**General transcription factor 3C polypeptide 5 (GTF3C5) in Homo sapiens (entries 1 to 212 of 636)**

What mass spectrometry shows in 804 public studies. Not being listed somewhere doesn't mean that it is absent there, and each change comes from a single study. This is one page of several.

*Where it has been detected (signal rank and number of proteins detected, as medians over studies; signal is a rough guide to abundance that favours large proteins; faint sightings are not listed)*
- D283 Med cells  rank 760 of 9600 (1 study)
- QBI-293 cells  rank 1100 of 7000 (1 study)
- RC-K8 cells  rank 1200 of 7800 (1 study)
- NLF cells  rank 840 of 3600 (1 study)
- neural stem cells  rank 1400 of 8400 (2 studies, 1300 to 1500)
- hESC-derived organoids  rank 1300 of 7200 (1 study)
- 1321N1 cells  rank 1600 of 11000 (1 study)
- PLB-985 cells  rank 1200 of 5900 (1 study)
- SEM cells  rank 1400 of 8100 (1 study)
- trophectoderm-like cells  rank 1500 of 8600 (1 study)
- OCI-AML2 cells  rank 1100 of 5200 (2 studies, 850 to 1400)
- HL-60 cells  rank 1200 of 5500 (4 studies, 810 to 2400)
- LGG275 astrocytoma cells  rank 1200 of 5300 (1 study)
- Hs 578T cells  rank 1200 of 5500 (1 study)
- SaOS-2 cells  rank 1400 of 7000 (1 study)
- naive pluripotent stem cells  rank 1100 of 4300 (1 study)
- NBL-S cells  rank 1100 of 3900 (1 study)
- Flp-In 293 cells  rank 1500 of 7700 (1 study)
- RKO cells  rank 1300 of 5200 (9 studies, middle half 1100 to 1400)
- Merkel cell carcinoma xenograft tumor (Homo sapiens with Mus musculus)  rank 1800 of 11000 (1 study)
- iPSC-derived cardiac cells  rank 1500 of 6800 (1 study)
- KM12SM cells  rank 1500 of 6700 (1 study)
- prostate tumor orthograft (Homo sapiens with Mus musculus)  rank 990 of 3000 (1 study)
- high-grade glioma  rank 880 of 2300 (1 study)
- KM12C cells  rank 1500 of 6800 (1 study)
- SK-MEL-28 cells  rank 1500 of 7000 (2 studies, 1400 to 1700)
- 293T cells (Homo sapiens with Severe acute respiratory syndrome coronavirus 2)  rank 1600 of 7600 (1 study)
- induced neurons  rank 1600 of 7600 (3 studies, 820 to 2300)
- induced pluripotent stem cells  rank 1600 of 7300 (17 studies, middle half 1400 to 1900)
- 92-1 cells  rank 1000 of 2900 (1 study)
- HEK293T cells (Homo sapiens with Severe acute respiratory syndrome coronavirus 2)  rank 1400 of 5200 (1 study)
- T-ALL cells  rank 1300 of 4800 (2 studies, 460 to 2200)
- colon cancer cells  rank 1500 of 6100 (1 study)
- TIG-3 cells  rank 1600 of 6700 (1 study)
- CHP-212 cells  rank 890 of 1900 (1 study)
- SH-SY5Y cells  rank 1800 of 7500 (13 studies, middle half 1400 to 2700)
- SK-N-BE(2) cells  rank 1700 of 6600 (2 studies, 1600 to 1700)
- skin tumor  rank 1700 of 6500 (1 study)
- WaGa cells (Homo sapiens with Merkel cell polyomavirus)  rank 1300 of 4200 (1 study)
- Flp-In T-REx 293 cells  rank 1900 of 8300 (1 study)
- PSN1 cells  rank 2000 of 8900 (1 study)
- A549 cells (Homo sapiens with Influenza A virus)  rank 1800 of 7100 (4 studies, 1400 to 2300)
- embryonic stem cells  rank 1800 of 7100 (6 studies, 1200 to 3600)
- LS1034 cells  rank 1900 of 7900 (1 study)
- BT-20 cells  rank 1600 of 6000 (2 studies, 1600 to 1700)
- HEK293 Flp-In cells  rank 2000 of 8400 (1 study)
- BE(2)-C cells  rank 1600 of 5400 (2 studies, 1500 to 1700)
- CD8+ CAR-T cells  rank 1700 of 6400 (1 study)
- Huh7 cells (Homo sapiens with SARS coronavirus)  rank 1700 of 6500 (1 study)
- K029A cells  rank 1700 of 6300 (1 study)
- tumor pericytes  rank 1600 of 5600 (1 study)
- medulloblastoma  rank 1900 of 7700 (2 studies, 1800 to 2000)
- RMG-1 cells  rank 1100 of 2500 (1 study)
- LS180 cells  rank 2300 of 11000 (1 study)
- medulloblastoma tumor  rank 2000 of 8300 (1 study)
- iPSC-derived neural cells  rank 2000 of 8300 (1 study)
- UT-7 cells  rank 1700 of 5900 (1 study)
- MelJuSo cells  rank 1800 of 6700 (1 study)
- neural progenitor cells  rank 1800 of 6500 (4 studies, 1500 to 2500)
- RD cells (Homo sapiens with Enterovirus A71)  rank 1100 of 2600 (1 study)
- KYSE-270 cells  rank 2000 of 8300 (1 study)
- RPMI-8226 cells  rank 1800 of 6200 (2 studies, 1700 to 1900)
- JeKo-1 cells  rank 1700 of 5500 (1 study)
- MOLT-4 cells  rank 1700 of 5600 (2 studies, 1200 to 2100)
- iPSC-derived neuronal cells  rank 2000 of 7600 (1 study)
- HEK293T cells  rank 1700 of 5600 (39 studies, middle half 1500 to 2000)
- NCI-H929 cells  rank 2100 of 8500 (1 study)
- H9 embryonic stem cells  rank 1600 of 4600 (1 study)
- iPSC-derived midbrain progenitor cells  rank 1900 of 6700 (1 study)
- MEL202 R625G-DEG cells  rank 2100 of 7900 (1 study)
- fibroblasts (Homo sapiens with Human betaherpesvirus 5)  rank 2000 of 6900 (1 study)
- PeTa cells  rank 1400 of 3700 (1 study)
- patient-derived glioblastoma cells  rank 1500 of 4100 (1 study)
- DAOY cells  rank 1800 of 5900 (2 studies, 1500 to 2100)
- HPB-ALL cells  rank 1400 of 3200 (1 study)
- GP2d cells  rank 1900 of 6200 (1 study)
- HEK293 cells  rank 1900 of 5900 (48 studies, middle half 1500 to 2200)
- Jurkat cells  rank 1900 of 6500 (15 studies, middle half 1600 to 2400)
- ARPE-19 cells  rank 2200 of 8300 (1 study)
- KG-1 cells  rank 1900 of 6000 (1 study)
- RH36 cells  rank 1600 of 4300 (1 study)
- embryoid bodies  rank 2100 of 7200 (1 study)
- RS4;11 cells  rank 1900 of 5800 (1 study)
- BT-474 cells  rank 1900 of 5800 (4 studies, 1100 to 2400)
- head and neck squamous cell carcinoma tumor  rank 2400 of 9200 (1 study)
- K562 cells  rank 2000 of 6100 (19 studies, middle half 1600 to 2200)
- SK-N-BE(2) cells (Homo sapiens with Human alphaherpesvirus 3)  rank 1900 of 5600 (1 study)
- GSC456 glioblastoma stem cells  rank 2100 of 7000 (1 study)
- Huh7 cells  rank 2200 of 7400 (9 studies, middle half 1700 to 2700)
- JJN-3 cells  rank 2300 of 8400 (1 study)
- SW620 cells  rank 2100 of 6700 (4 studies, 1500 to 2600)
- A549 cells (Homo sapiens with Simian adenovirus Y25 with Severe acute respiratory syndrome coronavirus 2)  rank 2000 of 6400 (1 study)
- HT-29 cells  rank 2200 of 7500 (5 studies, 1500 to 3500)
- SW1463 cells  rank 2400 of 8600 (1 study)
- stem cell-derived cerebral organoids  rank 1900 of 5600 (1 study)
- iPSC-derived astrocytes (Homo sapiens with JC polyomavirus)  rank 2200 of 7600 (1 study)
- THP-1 cells  rank 1900 of 5500 (14 studies, middle half 1300 to 2600)
- 293T cells  rank 1900 of 5400 (2 studies, 1600 to 2200)
- NT2-D1 cells  rank 1800 of 4800 (1 study)
- OCI-Ly1 cells  rank 2300 of 7900 (1 study)
- prostate cancer cells  rank 2400 of 8400 (2 studies, 2100 to 2700)
- SW1710 cells  rank 1300 of 2500 (1 study)
- KBM-7 cells  rank 2300 of 7500 (1 study)
- SKOV3-IP1 cells  rank 2100 of 6300 (1 study)
- HEL cells  rank 2000 of 5500 (1 study)
- VM-Cub-1 cells  rank 1300 of 2400 (1 study)
- HaCaT cells (Homo sapiens with Human alphaherpesvirus 1)  rank 2000 of 5800 (1 study)
- HEK293A cells  rank 1800 of 4400 (1 study)
- RD cells  rank 2300 of 7700 (2 studies, 1700 to 3000)
- MM6 cells  rank 2100 of 5900 (1 study)
- Caco-2 cells  rank 2000 of 5700 (4 studies, 1100 to 2300)
- T-REx-293 cells  rank 2200 of 7100 (2 studies, 1900 to 2500)
- Ewing sarcoma cells  rank 2300 of 7300 (1 study)
- HMC3 cells  rank 2400 of 8100 (2 studies, 1800 to 3000)
- 1411H cells  rank 1200 of 2100 (1 study)
- iPSC-derived retinal pigment epithelium  rank 2300 of 7600 (1 study)
- SET-2 cells  rank 2100 of 5900 (1 study)
- A2780 cells  rank 2300 of 7300 (3 studies, 1500 to 3100)
- TEX cells  rank 2200 of 6800 (1 study)
- MIA PaCa-2 cells  rank 2100 of 6100 (9 studies, middle half 1600 to 2500)
- KG-1a cells  rank 2100 of 6000 (1 study)
- SU.86.86 cells  rank 2400 of 7900 (1 study)
- IMR-32 cells  rank 1500 of 3200 (1 study)
- NB1 cells  rank 2500 of 8300 (2 studies, 2300 to 2700)
- ventricular zone  rank 1400 of 2600 (1 study)
- NB4 cells  rank 1900 of 4900 (2 studies, 1700 to 2100)
- glioma stem cells  rank 2300 of 7000 (3 studies, 1500 to 2300)
- telencephalic organoids  rank 2100 of 5900 (1 study)
- NCI-H1568 cells  rank 2300 of 7200 (1 study)
- B cells  rank 1900 of 4900 (2 studies)
- MD55A3 cells  rank 2400 of 7700 (1 study)
- H1299 cells  rank 2300 of 7300 (3 studies, 2200 to 3800)
- iPSC-derived podocytes  rank 1600 of 3400 (1 study)
- U2OS cells  rank 2100 of 5900 (16 studies, middle half 1900 to 3000)
- HFFF-TERT fibroblasts (Homo sapiens with human cytomegalovirus)  rank 2100 of 5800 (1 study)
- HSB-2 cells  rank 1600 of 3300 (1 study)
- HaCaT cells  rank 2300 of 7100 (4 studies, 2000 to 3400)
- A549 cells (Homo sapiens with Human adenovirus C serotype 5)  rank 2100 of 5600 (1 study)
- pluripotent stem cells  rank 2100 of 5600 (1 study)
- HSMM-C3 cells  rank 1800 of 4100 (1 study)
- HEL92.1.7 cells  rank 2100 of 5800 (1 study)
- ML-2 cells  rank 2100 of 5800 (1 study)
- OECM-1 cells  rank 2300 of 6700 (1 study)
- Huh7 cells (Homo sapiens with MERS coronavirus)  rank 2300 of 6900 (1 study)
- A-498 cells  rank 2400 of 7400 (1 study)
- ovarian clear cell carcinoma cells  rank 2200 of 6100 (1 study)
- KM12 cells  rank 2300 of 6700 (1 study)
- HCCLM3 cells  rank 2200 of 5800 (1 study)
- SNU-C5 cells (Homo sapiens with Escherichia coli)  rank 2700 of 9100 (1 study)
- Huh1 cells  rank 2200 of 5900 (2 studies, 2100 to 2300)
- Calu-3 cells  rank 2500 of 7400 (2 studies, 2000 to 2900)
- Kasumi-1 cells  rank 1900 of 4500 (3 studies, 1900 to 2500)
- A375 cells  rank 2200 of 6000 (13 studies, middle half 2000 to 2600)
- MCF-7 cells  rank 2000 of 4800 (28 studies, middle half 1700 to 2500)
- HAP1 cells  rank 2400 of 7100 (11 studies, middle half 1800 to 2700)
- cervical squamous cell carcinoma cells  rank 2300 of 6300 (1 study)
- VL-17A cells  rank 2200 of 6100 (1 study)
- LNCaP AI cells  rank 2400 of 6700 (1 study)
- N/TERT-1 keratinocytes  rank 2400 of 6900 (1 study)
- lentoid bodies  rank 2700 of 8700 (1 study)
- hematopoietic stem cells  rank 1700 of 3500 (1 study)
- Calu-3 cells (Homo sapiens with Severe acute respiratory syndrome coronavirus 2)  rank 2500 of 7400 (3 studies, 2300 to 2900)
- T24 cells  rank 1900 of 4400 (4 studies, 930 to 3100)
- Ramos cells  rank 2400 of 6700 (2 studies, 2200 to 2600)
- UM-UC-3 cells  rank 1900 of 4100 (2 studies, 1800 to 2000)
- OPM-2 cells  rank 2600 of 8100 (1 study)
- HLE-B3 cells  rank 2000 of 4600 (1 study)
- HUVEC-CS cells  rank 2200 of 5900 (1 study)
- OCI-AML3 cells  rank 2100 of 5200 (2 studies, 1800 to 2400)
- Huh7 cells (Homo sapiens with Severe acute respiratory syndrome coronavirus 2)  rank 2200 of 5900 (2 studies, 1700 to 2800)
- LNCaP cells  rank 2300 of 6300 (5 studies, 1100 to 3100)
- Mono-Mac-6 cells  rank 2300 of 6000 (1 study)
- A431 cells  rank 2600 of 8000 (2 studies, 2400 to 2800)
- MM.1S cells  rank 2300 of 6400 (6 studies, 1900 to 3100)
- cortical plate  rank 1500 of 2600 (1 study)
- LOUCY cells  rank 1800 of 3600 (1 study)
- iPS cells  rank 1900 of 4300 (3 studies, 1900 to 2700)
- EOL-1 cells  rank 2300 of 5900 (1 study)
- HD-MB03 cells  rank 1900 of 4300 (2 studies, 1900 to 2000)
- fibroblasts  rank 2500 of 7300 (3 studies, 2200 to 3000)
- C-28/I2 cells  rank 1800 of 3800 (1 study)
- DLD-1 cells  rank 2200 of 5600 (6 studies, 1400 to 3200)
- U1 cells (Homo sapiens with Human immunodeficiency virus 1)  rank 2400 of 6400 (1 study)
- SNU-C5 cells  rank 2700 of 8000 (1 study)
- A673 cells  rank 2300 of 5900 (2 studies, 1900 to 2700)
- CD4+ T cells  rank 2600 of 7700 (2 studies, 2200 to 3100)
- MEG-01 cells  rank 2600 of 7300 (2 studies, 1500 to 3600)
- SK-MEL-147 cells  rank 2700 of 8000 (1 study)
- SupT1 cells  rank 1400 of 2300 (1 study)
- lymphoma cell lines  rank 2900 of 9100 (1 study)
- 22Rv1 cells  rank 2200 of 5200 (7 studies, 820 to 2500)
- SW480 cells  rank 2500 of 6900 (7 studies, 1700 to 4000)
- kidney tubular epithelial cells  rank 2900 of 9200 (1 study)
- Hep3B2.1-7 cells  rank 2500 of 6600 (1 study)
- MDA-MB-415 cells  rank 1900 of 4000 (1 study)
- Mast97 cells  rank 2800 of 8700 (1 study)
- breast tumor  rank 2100 of 4700 (4 studies, 1100 to 4200)
- MFM223 and MDA-MB-231 cells  rank 2500 of 6900 (1 study)
- A549 cells  rank 2500 of 6500 (24 studies, middle half 1800 to 2900)
- peripheral blood leukocytes  rank 2000 of 4100 (1 study)
- acute myeloid leukemia cells  rank 2000 of 4300 (1 study)
- iPSC-derived dopaminergic neurons  rank 2900 of 8800 (1 study)
- SIG-M5 cells  rank 2300 of 5800 (1 study)
- THP-1 cells (Homo sapiens with Semliki Forest virus)  rank 2200 of 4900 (1 study)
- ChiPS4 cells  rank 1900 of 3900 (1 study)
- iPSC-derived neurons  rank 2600 of 6900 (5 studies, 1700 to 3200)
- A375R cells  rank 2300 of 5600 (1 study)
- cancer cell lines  rank 2600 of 6900 (2 studies, 1800 to 3300)
- LP-1 cells  rank 2800 of 8100 (1 study)
- MKL-1 cells (Homo sapiens with Merkel cell polyomavirus)  rank 2000 of 3900 (1 study)
- NCI-H1975 cells  rank 2800 of 7900 (1 study)
- MAST109 cells  rank 2900 of 8700 (1 study)